== infB Translation initiation factor IF-2 in Mycolicibacterium smegmatis ==

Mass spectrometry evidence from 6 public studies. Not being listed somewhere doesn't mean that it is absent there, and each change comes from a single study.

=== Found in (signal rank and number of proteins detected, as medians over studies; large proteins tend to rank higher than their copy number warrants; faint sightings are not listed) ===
• cultured cells — #160 of 3200 (6 studies, 83 to 570)

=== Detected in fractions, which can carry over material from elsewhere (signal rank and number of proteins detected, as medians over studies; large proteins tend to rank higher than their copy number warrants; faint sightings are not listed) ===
• cultured cells, ribosomes — #46 of 3100 (1 study)

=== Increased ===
• ΔaltRP deletion vs ΔaltRP complemented with the altRP operon, zinc-limited [cell lysates of Mycolicibacterium smegmatis mc2155 cultured in Sauton's medium without zinc supplementation]: 2.7× (n=5)
• ΔaltRP deletion vs ΔaltRP complemented with the altRP operon, zinc-limited [ribosomes purified by sucrose cushion from Mycolicibacterium smegmatis mc2155 cultured in Sauton's medium without zinc supplementation]: 3× (n=5)